Pard6b Partitioning defective 6 homolog beta in Mus musculus

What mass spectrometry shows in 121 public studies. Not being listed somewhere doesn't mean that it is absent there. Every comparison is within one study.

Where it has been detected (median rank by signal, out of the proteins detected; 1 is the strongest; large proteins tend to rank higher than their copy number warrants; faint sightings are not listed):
* lung adenocarcinoma cells: no. 740 of 5500 (1 study)
* small cell lung cancer cells: no. 790 of 5700 (1 study)
* kidney glomerulus: no. 1000 of 8800 (1 study)
* mIMCD3 cells: no. 1200 of 5400 (1 study)
* glomeruli: no. 1700 of 9700 (1 study)
* glomerulus: no. 1100 of 4200 (5 studies, 610 to 2400)
* renal proximal tubule cells: no. 830 of 2000 (1 study)
* pancreatic cancer cells: no. 1600 of 7100 (1 study)
* intestinal crypts: no. 1300 of 4100 (1 study)
* pancreatic epithelial cells: no. 1600 of 5400 (1 study)
* lung: no. 1700 of 5700 (17 studies, middle half 1300 to 2700)
* MEF cells: no. 1700 of 5100 (1 study)
* podocytes: no. 1800 of 5500 (2 studies, 690 to 2800)
* kidney medullary cells: no. 1600 of 4200 (1 study)
* Hepa 1-6 cells: no. 2000 of 6100 (2 studies, 950 to 3000)
* intestine: no. 2600 of 7800 (2 studies, 2300 to 3000)
* hepatoma cells: no. 2900 of 8600 (1 study)
* testis: no. 2900 of 8400 (3 studies, 2700 to 4900)
* pluripotent stem cells: no. 2600 of 7000 (1 study)
* blastocyst: no. 2100 of 4400 (3 studies, 1300 to 3200)
* lung tumor: no. 2400 of 5500 (1 study)
* iKras PDAC cells: no. 2400 of 5100 (1 study)
* stomach: no. 3000 of 8000 (2 studies, 2400 to 3700)
* mammary tumor cells: no. 1800 of 2700 (1 study)
* embryonic fibroblasts: no. 3100 of 7700 (5 studies, 1800 to 4600)
* kidney: no. 2900 of 6300 (14 studies, middle half 2500 to 3100)
* kidney tubules: no. 2900 of 6100 (2 studies, 2400 to 3300)
* ovary: no. 3300 of 7900 (1 study)
* AML12 cells: no. 2900 of 5800 (2 studies, 2800 to 3000)
* neocortex: no. 2800 of 5100 (1 study)
* pancreatic cancer organoids: no. 2900 of 5100 (1 study)
* MH22a cells: no. 3200 of 6300 (1 study)
* spermatocytes: no. 3400 of 7000 (1 study)
* KP-1 cells: no. 2500 of 3600 (1 study)
* spermatogonia: no. 3500 of 7300 (1 study)
* intestinal organoids: no. 3000 of 5300 (2 studies, 3000 to 3100)
* LM3 cells: no. 3200 of 5800 (1 study)
* hypothalamus: no. 3300 of 6300 (1 study)
* embryonic stem cells: no. 3400 of 6200 (8 studies, middle half 3000 to 4000)
* colon epithelial cells: no. 3600 of 6800 (3 studies, 2600 to 4500)
* CGR8 cells: no. 3400 of 6000 (1 study)
* lung fibroblasts: no. 3700 of 7100 (1 study)
* embryo: no. 3400 of 5700 (1 study)
* retina: no. 3900 of 7500 (2 studies, 3300 to 4500)
* small intestine epithelium: no. 3200 of 4900 (1 study)
* intestinal epithelial cells: no. 4100 of 7300 (1 study)
* round spermatids: no. 4100 of 7000 (1 study)
* neural stem cells: no. 3900 of 6000 (2 studies, 1900 to 5900)
* head: no. 3800 of 5800 (1 study)
* pancreas: no. 4500 of 7900 (1 study)
* liver: no. 4300 of 7000 (13 studies, middle half 4100 to 4800)
* small intestine: no. 4400 of 6900 (1 study)
* BV-2 cells: no. 4800 of 8100 (1 study)
* NIH-3T3 cells: no. 4500 of 6800 (1 study)
* cerebral cortex: no. 4800 of 7100 (2 studies, 4600 to 4900)
* brain: no. 5600 of 9400 (3 studies, 5000 to 5700)

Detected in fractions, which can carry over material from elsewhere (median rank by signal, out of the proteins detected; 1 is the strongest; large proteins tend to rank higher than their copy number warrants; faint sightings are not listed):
* lung, nuclear extract: no. 930 of 7400 (1 study)
* kidney, nuclear extract: no. 1800 of 7200 (1 study)

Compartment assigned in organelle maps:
* plasma membrane: E14TG2a cells

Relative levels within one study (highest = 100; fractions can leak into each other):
* podocytes 100
* kidney 100, brain 59, liver 53
* lung 100, kidney 50, liver 25, large intestine 24, down to stomach 23
* fractions of 4T1 cells: large extracellular vesicles 100, motile vesicles 64, blebbisomes 58, 2800 g pellet 43, down to small extracellular vesicles 42

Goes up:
* mouse oocytes and preimplantation embryos; 8-cell embryo vs 4-cell embryo: quantified only in 8-cell (n=3)
* primary B cells from mouse lymph nodes; activated vs naive: quantified only in Activated control (n=3)
* blastocysts from C57BL/6J female x PWK/PhJ male mice, cultured in vitro from 8-cell embryos vs full-grown oocytes of C57BL/6J female mice; blastocyst vs full-grown oocyte: quantified only in Blastocyst (n=2)
* mouse embryonic stem cells (E14TG2a) differentiated towards epiblast-like cells; 48 h of epiblast-like cell induction vs untreated: 2.1x (n=4)
* mouse embryonic stem cells (E14TG2a) differentiated towards epiblast-like cells; 72 h of epiblast-like cell induction vs untreated: 3.1x (n=4)
* mouse E14Tg2a embryonic stem cells; epiblast-like stem cells (72 h) vs 2iL ground state: quantified only in EpiLSC (n=3)
* mouse E14Tg2a embryonic stem cells; 2iL to serum/LIF for 3 days vs 2iL: quantified only in SL day 3 (n=3)
* quiescent primary lung fibroblasts from mice, grown to confluence in culture; 450 mOsm/l medium vs 350 mOsm/l control, both at 37 °C: 1.4x (n=2)
* quiescent primary lung fibroblasts from mice, grown to confluence in culture; 32 °C vs 37 °C, both in 350 mOsm/l medium: 1.4x (n=2)
* mouse embryonic fibroblast (MEF) cells; osmotic stress (sucrose 450 mosm/L, 24 h) vs control medium, both mock transfected: 1.6x (n=5)
* mouse embryonic fibroblast (MEF) cells; osmotic stress (sucrose 450 mosm/L, 24 h) vs control medium, both Bpgm knockdown: 1.5x (n=5)
* mouse oocytes and preimplantation embryos; morula vs 8-cell embryo: 2.3x (n=3)
* primary hepatocytes isolated from liver of adult male C57BL/6NTac mice and 2D-cultured vs liver of adult male C57BL/6NTac mice; 24 h 2D culture of primary hepatocytes vs whole liver: 2.4x (n=8)
* small intestinal crypts of young mice; dietary restriction vs ad libitum feeding: 1.6x (n=4)

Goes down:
* EpCAM+ colonic epithelial cells sorted from distal colon of C57BL/6 mice; wild-type C. rodentium-attached cells (6 dpi) vs uninfected: 1.6x (n=3)
* EpCAM+ colonic epithelial cells sorted from distal colon of C57BL/6 mice; CRM12 C. rodentium-attached cells (6 dpi) vs uninfected: 1.4x (n=3)
* isolated glomeruli of mice; anti-THSD7A IgG vs control IgG, in wild-type mice: 1.6x (n=7)
* lung tissue of mice; bleomycin vs saline, in Vcan heterozygous mice: 2.3x (n=3)
* lung of adult C57BL/6J mice; bleomycin (21 days) vs PBS, in wild type: 1.4x (n=3)
* neocortex lysate of CD-1 mice; P0 vs E17: 2.7x (n=3)
* sorted male germ cells from mouse testis; zygotene vs leptotene spermatocytes: 1.8x (n=3)
* tears of adult female mice; corneal abrasion (18 h) vs basal, in Pax6+/+ mice: 1.8x (n=5)

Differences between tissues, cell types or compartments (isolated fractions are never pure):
* extracellular vesicles from mouse 4T1 breast cancer cells; MoVes vs small EVs: 1.7x higher (n=3)
* extracellular vesicles from mouse 4T1 breast cancer cells; MoVes vs large EVs: 1.7x lower (n=3)
* Mus musculus; kidney vs brain: 1.7x higher (n=2)
* Mus musculus nuclear extract; kidney vs liver, ZT4: 3.8x higher (n=3)
* Mus musculus nuclear extract; kidney vs liver, ZT7: 2.8x higher (n=3)
* Mus musculus nuclear extract; kidney vs liver, ZT10: 2.8x higher (n=3)
* Mus musculus nuclear extract; lung vs liver, ZT7: 6.9x higher (n=3)
* Mus musculus nuclear extract; lung vs liver, ZT10: 14x higher (n=3)
* Mus musculus; podocytes vs endothelial cells: quantified only in podocyte (n=5)
* Mus musculus; outer nuclear layer vs photoreceptor segments, in control mice: 1.6x lower (n=6)
* Mus musculus T-cell blasts; exosomes vs parental cell lysate: quantified only in CD4 exosomes (n=3)
* Mus musculus T-cell blasts; exosomes vs parental cell lysate: quantified only in CD8 exosomes (n=3)

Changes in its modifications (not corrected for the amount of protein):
* Y101 phosphotyrosine (Q9JK83): mouse NMuMG mammary epithelial cells stably expressing the indicated construct; Fgfr2 lacking exon 18 vs full-length Fgfr2: 2.2x higher (n=3)